**Protein content of mouse brain after colonization with human stool microbiota [1-221 of 10637]**

Germ-free C57BL/6 mice were colonized by oral gavage with a stool sample from a human donor and kept for 14 days before whole brains were collected. The unenriched proteome was measured alongside liver and kidney to compare tissue-specific protein glycosylation.

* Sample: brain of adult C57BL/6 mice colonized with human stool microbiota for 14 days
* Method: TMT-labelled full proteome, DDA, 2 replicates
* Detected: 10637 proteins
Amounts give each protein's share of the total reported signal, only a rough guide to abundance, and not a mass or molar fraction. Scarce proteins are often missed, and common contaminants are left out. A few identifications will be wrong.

{"rank": 1, "symbol": "Tuba1a", "protein": "Tubulin alpha-1A chain", "amount (ppm)": 17000}
{"rank": 2, "symbol": "Actb", "protein": "Actin, cytoplasmic 1", "amount (ppm)": 14000}
{"rank": 3, "symbol": "Mbp", "protein": "Myelin basic protein", "amount (ppm)": 13000}
{"rank": 4, "symbol": "Gapdh", "protein": "Glyceraldehyde-3-phosphate dehydrogenase", "amount (ppm)": 11000}
{"rank": 5, "symbol": "Atp5f1a", "protein": "ATP synthase F(1) complex subunit alpha, mitochondrial", "amount (ppm)": 9800}
{"rank": 6, "symbol": "Tubb4a", "protein": "Tubulin beta-4A chain", "amount (ppm)": 8100}
{"rank": 7, "symbol": "Atp1a1", "protein": "Sodium/potassium-transporting ATPase subunit alpha-1", "amount (ppm)": 7700}
{"rank": 8, "symbol": "Sptan1", "protein": "Spectrin alpha chain, non-erythrocytic 1", "amount (ppm)": 7100}
{"rank": 9, "symbol": "Slc25a5", "protein": "ADP/ATP translocase 2", "amount (ppm)": 6700}
{"rank": 10, "symbol": "Hspa8", "protein": "Heat shock cognate 71 kDa protein", "amount (ppm)": 6300}
{"rank": 11, "symbol": "Ywhae", "protein": "14-3-3 protein epsilon", "amount (ppm)": 5400}
{"rank": 12, "symbol": "Aldoa", "protein": "Fructose-bisphosphate aldolase A", "amount (ppm)": 5400}
{"rank": 13, "symbol": "Atp1a3", "protein": "Sodium/potassium-transporting ATPase subunit alpha-3", "amount (ppm)": 5200}
{"rank": 14, "symbol": "Nefm", "protein": "Neurofilament medium polypeptide", "amount (ppm)": 5000}
{"rank": 15, "symbol": "Eno1", "protein": "Alpha-enolase", "amount (ppm)": 4800}
{"rank": 16, "symbol": "Sptbn1", "protein": "Spectrin beta chain, non-erythrocytic 1", "amount (ppm)": 4800}
{"rank": 17, "symbol": "Ckb", "protein": "Creatine kinase B-type", "amount (ppm)": 4600}
{"rank": 18, "symbol": "H4c1", "protein": "Histone H4", "amount (ppm)": 4500}
{"rank": 19, "symbol": "Dpysl2", "protein": "Dihydropyrimidinase-related protein 2", "amount (ppm)": 4300}
{"rank": 20, "symbol": "Pkm", "protein": "Pyruvate kinase PKM", "amount (ppm)": 4100}
{"rank": 21, "symbol": "Cnp", "protein": "2',3'-cyclic-nucleotide 3'-phosphodiesterase", "amount (ppm)": 4000}
{"rank": 22, "symbol": "H1-4", "protein": "Histone H1.4", "amount (ppm)": 4000}
{"rank": 23, "symbol": "Dnm1", "protein": "Dynamin-1", "amount (ppm)": 3800}
{"rank": 24, "symbol": "Map1a", "protein": "Microtubule-associated protein 1A", "amount (ppm)": 3700}
{"rank": 25, "symbol": "Cltc", "protein": "Clathrin heavy chain 1", "amount (ppm)": 3700}
{"rank": 26, "symbol": "Stxbp1", "protein": "Syntaxin-binding protein 1", "amount (ppm)": 3600}
{"rank": 27, "symbol": "H3-3a", "protein": "Histone H3.3", "amount (ppm)": 3600}
{"rank": 28, "symbol": "Nefl", "protein": "Neurofilament light polypeptide", "amount (ppm)": 3400}
{"rank": 29, "symbol": "Got2", "protein": "Aspartate aminotransferase, mitochondrial", "amount (ppm)": 3400}
{"rank": 30, "symbol": "Basp1", "protein": "Brain acid soluble protein 1", "amount (ppm)": 3200}
{"rank": 31, "symbol": "Atp5f1b", "protein": "ATP synthase F(1) complex catalytic subunit beta, mitochondrial", "amount (ppm)": 3200}
{"rank": 32, "symbol": "Mdh2", "protein": "Malate dehydrogenase, mitochondrial", "amount (ppm)": 3200}
{"rank": 33, "symbol": "Dync1h1", "protein": "Cytoplasmic dynein 1 heavy chain 1", "amount (ppm)": 3100}
{"rank": 34, "symbol": "Ywhaz", "protein": "14-3-3 protein zeta/delta", "amount (ppm)": 3100}
{"rank": 35, "symbol": "Map2", "protein": "Microtubule-associated protein 2", "amount (ppm)": 3000}
{"rank": 36, "symbol": "Ina", "protein": "Alpha-internexin", "amount (ppm)": 2900}
{"rank": 37, "symbol": "Mdh1", "protein": "Malate dehydrogenase, cytoplasmic", "amount (ppm)": 2900}
{"rank": 38, "symbol": "Syn1", "protein": "Synapsin-1", "amount (ppm)": 2900}
{"rank": 39, "symbol": "Tubb2a", "protein": "Tubulin beta-2A chain", "amount (ppm)": 2800}
{"rank": 40, "symbol": "Hk1", "protein": "Hexokinase-1", "amount (ppm)": 2800}
{"rank": 41, "symbol": "H2bc9", "protein": "Histone H2B type 1-H", "amount (ppm)": 2800}
{"rank": 42, "symbol": "Aco2", "protein": "Aconitate hydratase, mitochondrial", "amount (ppm)": 2800}
{"rank": 43, "symbol": "Eef1a1", "protein": "Elongation factor 1-alpha 1", "amount (ppm)": 2700}
{"rank": 44, "symbol": "Pgk1", "protein": "Phosphoglycerate kinase 1", "amount (ppm)": 2700}
{"rank": 45, "symbol": "Gpi", "protein": "Glucose-6-phosphate isomerase", "amount (ppm)": 2700}
{"rank": 46, "symbol": "Atp1a2", "protein": "Sodium/potassium-transporting ATPase subunit alpha-2", "amount (ppm)": 2600}
{"rank": 47, "symbol": "Hsp90aa1", "protein": "Heat shock protein HSP 90-alpha", "amount (ppm)": 2600}
{"rank": 48, "symbol": "Ank2", "protein": "Ankyrin-2", "amount (ppm)": 2500}
{"rank": 49, "symbol": "Atp2b2", "protein": "Plasma membrane calcium-transporting ATPase 2", "amount (ppm)": 2500}
{"rank": 50, "symbol": "Hspd1", "protein": "60 kDa heat shock protein, mitochondrial", "amount (ppm)": 2400}
{"rank": 51, "symbol": "Aldoc", "protein": "Fructose-bisphosphate aldolase C", "amount (ppm)": 2400}
{"rank": 52, "symbol": "Plec", "protein": "Plectin", "amount (ppm)": 2400}
{"rank": 53, "symbol": "Ywhag", "protein": "14-3-3 protein gamma", "amount (ppm)": 2400}
{"rank": 54, "symbol": "Nsf", "protein": "Vesicle-fusing ATPase", "amount (ppm)": 2200}
{"rank": 55, "symbol": "Gnao1", "protein": "Guanine nucleotide-binding protein G(o) subunit alpha", "amount (ppm)": 2200}
{"rank": 56, "symbol": "Camk2b", "protein": "Calcium/calmodulin-dependent protein kinase type II subunit beta", "amount (ppm)": 2200}
{"rank": 57, "symbol": "Gap43", "protein": "Neuromodulin", "amount (ppm)": 2200}
{"rank": 58, "symbol": "Nefh", "protein": "Neurofilament heavy polypeptide", "amount (ppm)": 2200}
{"rank": 59, "symbol": "Map1b", "protein": "Microtubule-associated protein 1B", "amount (ppm)": 2100}
{"rank": 60, "symbol": "Map6", "protein": "Microtubule-associated protein 6", "amount (ppm)": 2100}
{"rank": 61, "symbol": "Tpi1", "protein": "Triosephosphate isomerase", "amount (ppm)": 2000}
{"rank": 62, "symbol": "Vdac1", "protein": "Non-selective voltage-gated ion channel VDAC1", "amount (ppm)": 1900}
{"rank": 63, "symbol": "H2az1", "protein": "Histone H2A.Z", "amount (ppm)": 1800}
{"rank": 64, "symbol": "Glud1", "protein": "Glutamate dehydrogenase 1, mitochondrial", "amount (ppm)": 1800}
{"rank": 65, "symbol": "Gfap", "protein": "Glial fibrillary acidic protein", "amount (ppm)": 1800}
{"rank": 66, "symbol": "Calm1", "protein": "Calmodulin-1", "amount (ppm)": 1700}
{"rank": 67, "symbol": "Hnrnpa2b1", "protein": "Heterogeneous nuclear ribonucleoproteins A2/B1", "amount (ppm)": 1700}
{"rank": 68, "symbol": "Ldhb", "protein": "L-lactate dehydrogenase B chain", "amount (ppm)": 1700}
{"rank": 69, "symbol": "Plp1", "protein": "Myelin proteolipid protein", "amount (ppm)": 1700}
{"rank": 70, "symbol": "Sptbn2", "protein": "Spectrin beta chain", "amount (ppm)": 1600}
{"rank": 71, "symbol": "Bsn", "protein": "Protein bassoon", "amount (ppm)": 1600}
{"rank": 72, "symbol": "Snca", "protein": "Alpha-synuclein", "amount (ppm)": 1600}
{"rank": 73, "symbol": "Got1", "protein": "Aspartate aminotransferase, cytoplasmic", "amount (ppm)": 1600}
{"rank": 74, "symbol": "Ppia", "protein": "Peptidyl-prolyl cis-trans isomerase A", "amount (ppm)": 1600}
{"rank": 75, "symbol": "Vdac2", "protein": "Non-selective voltage-gated ion channel VDAC2", "amount (ppm)": 1600}
{"rank": 76, "symbol": "Aldob", "protein": "Fructose-bisphosphate aldolase B", "amount (ppm)": 1500}
{"rank": 77, "symbol": "Myo5a", "protein": "Unconventional myosin-Va", "amount (ppm)": 1500}
{"rank": 78, "symbol": "Uqcrc2", "protein": "Cytochrome b-c1 complex subunit 2, mitochondrial", "amount (ppm)": 1500}
{"rank": 79, "symbol": "Ncam1", "protein": "Neural cell adhesion molecule 1", "amount (ppm)": 1500}
{"rank": 80, "symbol": "Mapt", "protein": "Microtubule-associated protein tau", "amount (ppm)": 1500}
{"rank": 81, "symbol": "Hsp90ab1", "protein": "Heat shock protein HSP 90-beta", "amount (ppm)": 1400}
{"rank": 82, "symbol": "Myh10", "protein": "Myosin-10", "amount (ppm)": 1400}
{"rank": 83, "symbol": "Pacsin1", "protein": "Protein kinase C and casein kinase substrate in neurons protein 1", "amount (ppm)": 1400}
{"rank": 84, "symbol": "Atp6v1a", "protein": "V-type proton ATPase catalytic subunit A", "amount (ppm)": 1400}
{"rank": 85, "symbol": "Camk2a", "protein": "Calcium/calmodulin-dependent protein kinase type II subunit alpha", "amount (ppm)": 1400}
{"rank": 86, "symbol": "Slc25a3", "protein": "Solute carrier family 25 member 3", "amount (ppm)": 1400}
{"rank": 87, "symbol": "Immt", "protein": "MICOS complex subunit Mic60", "amount (ppm)": 1400}
{"rank": 88, "symbol": "Stx1b", "protein": "Syntaxin-1B", "amount (ppm)": 1300}
{"rank": 89, "symbol": "Uba1", "protein": "Ubiquitin-like modifier-activating enzyme 1", "amount (ppm)": 1300}
{"rank": 90, "symbol": "Synj1", "protein": "Synaptojanin-1", "amount (ppm)": 1300}
{"rank": 91, "symbol": "Ap2m1", "protein": "AP-2 complex subunit mu", "amount (ppm)": 1300}
{"rank": 92, "symbol": "Syt1", "protein": "Synaptotagmin-1", "amount (ppm)": 1300}
{"rank": 93, "symbol": "Cs", "protein": "Citrate synthase, mitochondrial", "amount (ppm)": 1300}
{"rank": 94, "symbol": "Sh3gl2", "protein": "Endophilin-A1", "amount (ppm)": 1300}
{"rank": 95, "symbol": "Ap2a2", "protein": "AP-2 complex subunit alpha-2", "amount (ppm)": 1300}
{"rank": 96, "symbol": "Itpr1", "protein": "Inositol 1,4,5-trisphosphate-gated calcium channel ITPR1", "amount (ppm)": 1200}
{"rank": 97, "symbol": "Pclo", "protein": "Protein piccolo", "amount (ppm)": 1200}
{"rank": 98, "symbol": "Epb41l3", "protein": "Band 4.1-like protein 3", "amount (ppm)": 1200}
{"rank": 99, "symbol": "Slc12a5", "protein": "Solute carrier family 12 member 5", "amount (ppm)": 1200}
{"rank": 100, "symbol": "Ppp3ca", "protein": "Protein phosphatase 3 catalytic subunit alpha", "amount (ppm)": 1200}
{"rank": 101, "symbol": "Vcp", "protein": "Transitional endoplasmic reticulum ATPase", "amount (ppm)": 1200}
{"rank": 102, "symbol": "Pdha1", "protein": "Pyruvate dehydrogenase E1 component subunit alpha, somatic form, mitochondrial", "amount (ppm)": 1200}
{"rank": 103, "symbol": "Pfkm", "protein": "ATP-dependent 6-phosphofructokinase, muscle type", "amount (ppm)": 1200}
{"rank": 104, "symbol": "Vdac3", "protein": "Non-selective voltage-gated ion channel VDAC3", "amount (ppm)": 1200}
{"rank": 105, "symbol": "Cfl1", "protein": "Cofilin-1", "amount (ppm)": 1200}
{"rank": 106, "symbol": "Hspa4", "protein": "Heat shock 70 kDa protein 4", "amount (ppm)": 1100}
{"rank": 107, "symbol": "Atp6v0a1", "protein": "V-type proton ATPase 116 kDa subunit a 1", "amount (ppm)": 1100}
{"rank": 108, "symbol": "Eef2", "protein": "Elongation factor 2", "amount (ppm)": 1100}
{"rank": 109, "symbol": "Atp1b1", "protein": "Sodium/potassium-transporting ATPase subunit beta-1", "amount (ppm)": 1100}
{"rank": 110, "symbol": "Atp5po", "protein": "ATP synthase peripheral stalk subunit OSCP, mitochondrial", "amount (ppm)": 1100}
{"rank": 111, "symbol": "Sod1", "protein": "Superoxide dismutase [Cu-Zn]", "amount (ppm)": 1100}
{"rank": 112, "symbol": "Atp5mc1", "protein": "ATP synthase F(0) complex subunit C1, mitochondrial", "amount (ppm)": 1100}
{"rank": 113, "symbol": "Rps27a", "protein": "Ubiquitin-ribosomal protein eS31 fusion protein", "amount (ppm)": 1100}
{"rank": 114, "symbol": "Ldha", "protein": "L-lactate dehydrogenase A chain", "amount (ppm)": 1100}
{"rank": 115, "symbol": "Atp6v1b2", "protein": "V-type proton ATPase subunit B, brain isoform", "amount (ppm)": 1100}
{"rank": 116, "symbol": "Macf1", "protein": "Microtubule-actin cross-linking factor 1, isoforms 1/2/3/4", "amount (ppm)": 1100}
{"rank": 117, "symbol": "Tkt", "protein": "Transketolase", "amount (ppm)": 1100}
{"rank": 118, "symbol": "Ap2b1", "protein": "AP-2 complex subunit beta", "amount (ppm)": 1100}
{"rank": 119, "symbol": "Nme2", "protein": "Nucleoside diphosphate kinase B", "amount (ppm)": 1100}
{"rank": 120, "symbol": "Atp5if1", "protein": "ATPase inhibitor, mitochondrial", "amount (ppm)": 1100}
{"rank": 121, "symbol": "Hspa9", "protein": "Stress-70 protein, mitochondrial", "amount (ppm)": 1100}
{"rank": 122, "symbol": "Prdx1", "protein": "Peroxiredoxin-1", "amount (ppm)": 1100}
{"rank": 123, "symbol": "Hnrnpu", "protein": "Heterogeneous nuclear ribonucleoprotein U", "amount (ppm)": 1100}
{"rank": 124, "symbol": "Prdx5", "protein": "Peroxiredoxin-5, mitochondrial", "amount (ppm)": 1100}
{"rank": 125, "symbol": "Sncb", "protein": "Beta-synuclein", "amount (ppm)": 1000}
{"rank": 126, "symbol": "H2ax", "protein": "Histone H2AX", "amount (ppm)": 1000}
{"rank": 127, "symbol": "Syn2", "protein": "Synapsin-2", "amount (ppm)": 1000}
{"rank": 128, "symbol": "Myh9", "protein": "Myosin-9", "amount (ppm)": 1000}
{"rank": 129, "symbol": "Hspa4l", "protein": "Heat shock 70 kDa protein 4L", "amount (ppm)": 1000}
{"rank": 130, "symbol": "Cadps", "protein": "Calcium-dependent secretion activator 1", "amount (ppm)": 1000}
{"rank": 131, "symbol": "Fh", "protein": "Fumarate hydratase, mitochondrial", "amount (ppm)": 1000}
{"rank": 132, "symbol": "Atp2a2", "protein": "Sarcoplasmic/endoplasmic reticulum calcium ATPase 2", "amount (ppm)": 1000}
{"rank": 133, "symbol": "Amph", "protein": "Amphiphysin", "amount (ppm)": 1000}
{"rank": 134, "symbol": "Fasn", "protein": "Fatty acid synthase", "amount (ppm)": 990}
{"rank": 135, "symbol": "Cend1", "protein": "Cell cycle exit and neuronal differentiation protein 1", "amount (ppm)": 990}
{"rank": 136, "symbol": "Atp5pb", "protein": "ATP synthase peripheral stalk subunit b, mitochondrial", "amount (ppm)": 990}
{"rank": 137, "symbol": "Slc25a4", "protein": "ADP/ATP translocase 1", "amount (ppm)": 990}
{"rank": 138, "symbol": "Prdx2", "protein": "Peroxiredoxin-2", "amount (ppm)": 970}
{"rank": 139, "symbol": "Idh3a", "protein": "Isocitrate dehydrogenase [NAD] subunit alpha, mitochondrial", "amount (ppm)": 970}
{"rank": 140, "symbol": "Snap25", "protein": "Synaptosomal-associated protein 25", "amount (ppm)": 960}
{"rank": 141, "symbol": "Tpm3-rs7", "protein": "Tropomyosin 3, related sequence 7", "amount (ppm)": 960}
{"rank": 142, "symbol": "Glul", "protein": "Glutamine synthetase", "amount (ppm)": 960}
{"rank": 143, "symbol": "Stmn1", "protein": "Stathmin", "amount (ppm)": 950}
{"rank": 144, "symbol": "Cox7a2", "protein": "Cytochrome c oxidase subunit 7A2, mitochondrial", "amount (ppm)": 950}
{"rank": 145, "symbol": "Hspa5", "protein": "Endoplasmic reticulum chaperone BiP", "amount (ppm)": 940}
{"rank": 146, "symbol": "Pgam1", "protein": "Phosphoglycerate mutase 1", "amount (ppm)": 930}
{"rank": 147, "symbol": "Gnb1", "protein": "Guanine nucleotide-binding protein G(I)/G(S)/G(T) subunit beta-1", "amount (ppm)": 920}
{"rank": 148, "symbol": "Sucla2", "protein": "Succinate--CoA ligase [ADP-forming] subunit beta, mitochondrial", "amount (ppm)": 920}
{"rank": 149, "symbol": "Tufm", "protein": "Elongation factor Tu, mitochondrial", "amount (ppm)": 920}
{"rank": 150, "symbol": "Cntn1", "protein": "Contactin-1", "amount (ppm)": 920}
{"rank": 151, "symbol": "Eno2", "protein": "Gamma-enolase", "amount (ppm)": 910}
{"rank": 152, "symbol": "Acat1", "protein": "Acetyl-CoA acetyltransferase, mitochondrial", "amount (ppm)": 910}
{"rank": 153, "symbol": "Rtn1", "protein": "Reticulon-1", "amount (ppm)": 910}
{"rank": 154, "symbol": "Ndufs1", "protein": "NADH-ubiquinone oxidoreductase 75 kDa subunit, mitochondrial", "amount (ppm)": 900}
{"rank": 155, "symbol": "Atp5pd", "protein": "ATP synthase peripheral stalk subunit d, mitochondrial", "amount (ppm)": 900}
{"rank": 156, "symbol": "Uchl1", "protein": "Ubiquitin carboxyl-terminal hydrolase isozyme L1", "amount (ppm)": 900}
{"rank": 157, "symbol": "Slc1a3", "protein": "Excitatory amino acid transporter 1", "amount (ppm)": 890}
{"rank": 158, "symbol": "Ncl", "protein": "Nucleolin", "amount (ppm)": 890}
{"rank": 159, "symbol": "Nckap1", "protein": "Nck-associated protein 1", "amount (ppm)": 880}
{"rank": 160, "symbol": "Hspe1", "protein": "10 kDa heat shock protein, mitochondrial", "amount (ppm)": 880}
{"rank": 161, "symbol": "Ogdh", "protein": "2-oxoglutarate dehydrogenase complex component E1", "amount (ppm)": 880}
{"rank": 162, "symbol": "Uqcrc1", "protein": "Cytochrome b-c1 complex subunit 1, mitochondrial", "amount (ppm)": 880}
{"rank": 163, "symbol": "Acly", "protein": "ATP-citrate synthase", "amount (ppm)": 870}
{"rank": 164, "symbol": "Anxa6", "protein": "Annexin A6", "amount (ppm)": 870}
{"rank": 165, "symbol": "Stip1", "protein": "Stress-induced-phosphoprotein 1", "amount (ppm)": 870}
{"rank": 166, "symbol": "Pc", "protein": "Pyruvate carboxylase, mitochondrial", "amount (ppm)": 860}
{"rank": 167, "symbol": "Syp", "protein": "Synaptophysin", "amount (ppm)": 860}
{"rank": 168, "symbol": "Sod2", "protein": "Superoxide dismutase [Mn], mitochondrial", "amount (ppm)": 860}
{"rank": 169, "symbol": "Tppp", "protein": "Tubulin polymerization-promoting protein", "amount (ppm)": 860}
{"rank": 170, "symbol": "Septin7", "protein": "Septin-7", "amount (ppm)": 850}
{"rank": 171, "symbol": "Vim", "protein": "Vimentin", "amount (ppm)": 850}
{"rank": 172, "symbol": "Calb2", "protein": "Calretinin", "amount (ppm)": 840}
{"rank": 173, "symbol": "Srcin1", "protein": "SRC kinase signaling inhibitor 1", "amount (ppm)": 840}
{"rank": 174, "symbol": "Mtco2", "protein": "Cytochrome c oxidase subunit 2", "amount (ppm)": 840}
{"rank": 175, "symbol": "Idh3b", "protein": "Isocitrate dehydrogenase", "amount (ppm)": 830}
{"rank": 176, "symbol": "Pdhb", "protein": "Pyruvate dehydrogenase E1 component subunit beta, mitochondrial", "amount (ppm)": 830}
{"rank": 177, "symbol": "Tubb3", "protein": "Tubulin beta-3 chain", "amount (ppm)": 830}
{"rank": 178, "symbol": "Gprin1", "protein": "G protein-regulated inducer of neurite outgrowth 1", "amount (ppm)": 810}
{"rank": 179, "symbol": "Dnm3", "protein": "Dynamin-3", "amount (ppm)": 810}
{"rank": 180, "symbol": "Dbi", "protein": "Acyl-CoA-binding protein", "amount (ppm)": 810}
{"rank": 181, "symbol": "Cand1", "protein": "Cullin-associated NEDD8-dissociated protein 1", "amount (ppm)": 800}
{"rank": 182, "symbol": "Atp6v1e1", "protein": "V-type proton ATPase subunit E 1", "amount (ppm)": 800}
{"rank": 183, "symbol": "Septin6", "protein": "Septin-6", "amount (ppm)": 800}
{"rank": 184, "symbol": "Ahcyl1", "protein": "S-adenosylhomocysteine hydrolase-like protein 1", "amount (ppm)": 800}
{"rank": 185, "symbol": "Ppp2r1a", "protein": "Serine/threonine-protein phosphatase 2A 65 kDa regulatory subunit A alpha isoform", "amount (ppm)": 790}
{"rank": 186, "symbol": "Septin5", "protein": "Septin-5", "amount (ppm)": 790}
{"rank": 187, "symbol": "Pdia3", "protein": "Protein disulfide-isomerase A3", "amount (ppm)": 790}
{"rank": 188, "symbol": "Slc6a11", "protein": "Sodium- and chloride-dependent GABA transporter 3", "amount (ppm)": 790}
{"rank": 189, "symbol": "Slc3a2", "protein": "Amino acid transporter heavy chain SLC3A2", "amount (ppm)": 790}
{"rank": 190, "symbol": "Epb41l1", "protein": "Band 4.1-like protein 1", "amount (ppm)": 780}
{"rank": 191, "symbol": "Hnrnpk", "protein": "Heterogeneous nuclear ribonucleoprotein K", "amount (ppm)": 780}
{"rank": 192, "symbol": "Gstm1", "protein": "Glutathione S-transferase Mu 1", "amount (ppm)": 780}
{"rank": 193, "symbol": "Dld", "protein": "Dihydrolipoyl dehydrogenase, mitochondrial", "amount (ppm)": 770}
{"rank": 194, "symbol": "Cyfip2", "protein": "Cytoplasmic FMR1-interacting protein 2", "amount (ppm)": 770}
{"rank": 195, "symbol": "Mog", "protein": "Myelin-oligodendrocyte glycoprotein", "amount (ppm)": 770}
{"rank": 196, "symbol": "Dlg4", "protein": "Disks large homolog 4", "amount (ppm)": 770}
{"rank": 197, "symbol": "Pvalb", "protein": "Parvalbumin alpha", "amount (ppm)": 760}
{"rank": 198, "symbol": "H1-2", "protein": "Histone H1.2", "amount (ppm)": 760}
{"rank": 199, "symbol": "Prdx6", "protein": "Peroxiredoxin-6", "amount (ppm)": 760}
{"rank": 200, "symbol": "Park7", "protein": "Parkinson disease protein 7 homolog", "amount (ppm)": 760}
{"rank": 201, "symbol": "Dlst", "protein": "Dihydrolipoyllysine-residue succinyltransferase component of 2-oxoglutarate dehydrogenase complex, mitochondrial", "amount (ppm)": 760}
{"rank": 202, "symbol": "Cct3", "protein": "T-complex protein 1 subunit gamma", "amount (ppm)": 750}
{"rank": 203, "symbol": "Slc1a2", "protein": "Excitatory amino acid transporter 2", "amount (ppm)": 750}
{"rank": 204, "symbol": "Ndufa4", "protein": "Cytochrome c oxidase subunit NDUFA4", "amount (ppm)": 750}
{"rank": 205, "symbol": "Tnr", "protein": "Tenascin-R", "amount (ppm)": 750}
{"rank": 206, "symbol": "Opa1", "protein": "Dynamin-like GTPase OPA1, mitochondrial", "amount (ppm)": 740}
{"rank": 207, "symbol": "Atp5f1c", "protein": "ATP synthase F(1) complex subunit gamma, mitochondrial", "amount (ppm)": 740}
{"rank": 208, "symbol": "Snap91", "protein": "Clathrin coat assembly protein AP180", "amount (ppm)": 730}
{"rank": 209, "symbol": "Atp6v1c1", "protein": "V-type proton ATPase subunit C 1", "amount (ppm)": 730}
{"rank": 210, "symbol": "Sv2a", "protein": "Synaptic vesicle glycoprotein 2A", "amount (ppm)": 730}
{"rank": 211, "symbol": "Ptprz1", "protein": "Receptor-type tyrosine-protein phosphatase zeta", "amount (ppm)": 730}
{"rank": 212, "symbol": "Dlat", "protein": "Dihydrolipoyllysine-residue acetyltransferase component of pyruvate dehydrogenase complex, mitochondrial", "amount (ppm)": 720}
{"rank": 213, "symbol": "Tomm70", "protein": "Mitochondrial import receptor subunit TOM70", "amount (ppm)": 720}
{"rank": 214, "symbol": "Ap2a1", "protein": "AP-2 complex subunit alpha-1", "amount (ppm)": 710}
{"rank": 215, "symbol": "Map4", "protein": "Microtubule-associated protein 4", "amount (ppm)": 710}
{"rank": 216, "symbol": "Aldh5a1", "protein": "Succinate-semialdehyde dehydrogenase, mitochondrial", "amount (ppm)": 700}
{"rank": 217, "symbol": "Bin1", "protein": "Myc box-dependent-interacting protein 1", "amount (ppm)": 700}
{"rank": 218, "symbol": "Pgm1", "protein": "Phosphoglucomutase-1", "amount (ppm)": 700}
{"rank": 219, "symbol": "Ckap5", "protein": "Cytoskeleton-associated protein 5", "amount (ppm)": 690}
{"rank": 220, "symbol": "Atp2b1", "protein": "Plasma membrane calcium-transporting ATPase 1", "amount (ppm)": 690}
{"rank": 221, "symbol": "Ckmt1", "protein": "Creatine kinase U-type, mitochondrial", "amount (ppm)": 690}

Tubulins, actin, myelin basic protein, neurofilaments, alpha-internexin and synaptic proteins such as synapsin-1 and dynamin-1 sit near the top, as expected for brain.